# fmt (Methionyl-tRNA formyltransferase), Streptococcus pneumoniae

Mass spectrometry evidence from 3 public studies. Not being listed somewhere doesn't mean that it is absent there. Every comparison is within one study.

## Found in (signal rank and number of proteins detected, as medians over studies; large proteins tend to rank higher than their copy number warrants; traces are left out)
  cultured cells | no. 270 of 1100 (3 studies, 190 to 580)

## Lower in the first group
  Streptococcus pneumoniae strain BHN100 cultured to exponential phase; in vivo-mimicking metal medium (IVM-CDM) vs standard CDM: 1.7-fold (n=3)
  Streptococcus pneumoniae strain BHN418 cultured to exponential phase; in vivo-mimicking metal medium (IVM-CDM) vs standard CDM: 2.1-fold (n=3)